**Pterin**

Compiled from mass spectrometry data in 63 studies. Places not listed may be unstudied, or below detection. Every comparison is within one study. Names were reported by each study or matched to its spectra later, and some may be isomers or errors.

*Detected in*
  feces (Homo sapiens)  8 studies
  urine (Homo sapiens)  7 studies
  liver (Mus musculus)  5 studies
  feces (microbial community with Homo sapiens)  3 studies
  cultured cells (Escherichia coli)  2 studies
  blood plasma (Homo sapiens)  2 studies
  cecal contents (Mus musculus)  2 studies
  cultured cells (Calothrix sp.)  1 study
  MDCK cells (Canis lupus familiaris)  1 study
  milk (Capra hircus)  1 study
  head (Drosophila melanogaster)  1 study
  cultured cells (Eggerthella lenta)  1 study
  cultured cells (Fusobacterium nucleatum)  1 study
  PLC cells (Homo sapiens)  1 study
  pancreas (Homo sapiens)  1 study
  blood serum (Homo sapiens)  1 study
  liver (Homo sapiens)  1 study
  thyroid (Homo sapiens)  1 study
  fallopian tube epithelial cells (Homo sapiens)  1 study
  HEK293 cells (Homo sapiens)  1 study
  vitreous humor (Homo sapiens)  1 study
  MDA-MB-231 cells (Homo sapiens)  1 study
  PC-3 cells (Homo sapiens)  1 study
  liver (Macaca fascicularis)  1 study
  hepatic portal vein serum (Macaca fascicularis)  1 study
  feces (Mus musculus with Clostridia)  1 study
  CD8+ T cells (Mus musculus)  1 study
  spleen B cells (Mus musculus)  1 study
  kidney (Mus musculus)  1 study
  spleen (Mus musculus)  1 study
  urine (Mus musculus)  1 study
  cultured kidney cells (Mus musculus)  1 study
  heart (Mus musculus)  1 study
  colon contents (Mus musculus)  1 study
  colon mucosa (Mus musculus)  1 study
  feces (Mus musculus)  1 study
  extensor digitorum longus muscle (Mus musculus)  1 study
  soleus muscle (Mus musculus)  1 study
  lung tumor-derived cell lines (Mus musculus)  1 study
  MPNST cell lines (Mus musculus)  1 study
  CD4+ T cells (Mus musculus)  1 study
  rumen fluid (Ovis aries)  1 study
  cultured cells (Phaeodactylum tricornutum)  1 study
  cultured cells (Porphyromonas gingivalis)  1 study
  amniotic fluid (Rattus norvegicus)  1 study
  kidney (Rattus norvegicus)  1 study
  colon (Rattus norvegicus)  1 study
  ovary (Rattus norvegicus)  1 study
  liver (Rattus norvegicus)  1 study
  INS-1 832/13 cells (Rattus norvegicus)  1 study
  cultured cells (Streptomyces sp. 11-1-2)  1 study
  cultured cells (Veillonella parvula)  1 study

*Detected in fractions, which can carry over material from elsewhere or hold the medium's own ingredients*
  cultured cells, culture medium (Acutalibacter muris)  1 study
  cultured cells, culture medium (Akkermansia muciniphila)  1 study
  cultured cells, culture medium (Bacteroides caecimuris)  1 study
  cultured cells, culture medium (Bifidobacterium animalis)  1 study
  cultured cells, culture medium (Blautia coccoides)  1 study
  cultured cells, culture medium (Enterocloster clostridioformis)  1 study
  cultured cells, culture medium (Enterococcus faecalis)  1 study
  cultured cells, culture medium (Flavonifractor plautii)  1 study
  Caco-2 cells, culture medium (Homo sapiens)  1 study
  culture medium (Homo sapiens)  1 study
  cultured cells, culture medium (Limosilactobacillus reuteri)  1 study
  cultured cells, culture medium (Muribaculum intestinale)  1 study
  cultured cells, culture medium (Turicimonas muris)  1 study
  cultured cells, culture medium (Veillonella parvula)  1 study

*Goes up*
  human cultured cells stably transduced with lentivirus | Noxa knockdown vs control lentivirus | 3.2× (n=3)
  anaerobic liquid cultures of Eggerthella lenta (cells and medium) | 48 h vs 6 h of growth in BHI-R medium | 1.5× (n=3)
  complete vascular smooth muscle cell growth medium vs complete vascular smooth muscle cell growth medium, not exposed to cells | medium conditioned 24 h by pulmonary artery smooth muscle cells vs fresh growth medium | 5.1× (n=3)
  feces of germ-free C57BL/6 mice | Clostridia consortium colonization vs germ-free | quantified only in Clostridia (n=4)
  feces of infants and young children | age 2 months vs birth | 1.8× (n=40)
  feces of infants and young children | age 6 months vs birth | 2.5× (n=40)
  feces of infants and young children | age 24 months vs birth | 4.8× (n=40)

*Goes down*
  in vitro differentiated CD4+ T cells from wild-type C57BL/6 mice | Th17 conditions vs no added cytokines, wild type | 4.4× (n=3)
  culture supernatant of Clostridium innocuum grown anaerobically in modified BHI broth vs uninoculated modified BHI broth processed like culture supernatants | Clostridium innocuum culture vs uninoculated medium | quantified only in Media control (n=4)
  culture supernatant of Enterococcus faecalis grown anaerobically in modified BHI broth vs uninoculated modified BHI broth processed like culture supernatants | Enterococcus faecalis culture vs uninoculated medium | 2.5× (n=4)
  culture supernatant of Acutalibacter muris grown anaerobically in modified BHI broth vs uninoculated modified BHI broth processed like culture supernatants | Acutalibacter muris culture vs uninoculated medium | 1.7× (n=4)
  culture supernatant of Flavonifractor plautii grown anaerobically in modified BHI broth vs uninoculated modified BHI broth processed like culture supernatants | Flavonifractor plautii culture vs uninoculated medium | 4× (n=4); this study has 2 more such comparisons
  Porphyromonas gingivalis ATCC 33277 cells grown in TSB | curcumin vs untreated, 24 h anaerobic growth in TSB | 3× (n=3)
  anaerobic liquid cultures of Fusobacterium nucleatum (cells and medium) | 48 h vs 6 h of growth in CHG medium | 2.9× (n=3)
  anaerobic liquid cultures of Fusobacterium nucleatum (cells and medium) | 48 h vs 6 h of growth in Gifu medium | 15× (n=3)
  anaerobic liquid cultures of Fusobacterium nucleatum (cells and medium) | 48 h vs 6 h of growth in Mega medium | 4.6× (n=3)
  stool of healthy adult volunteers | exclusive enteral nutrition diet vs omnivore diet | 2.2× (n=10)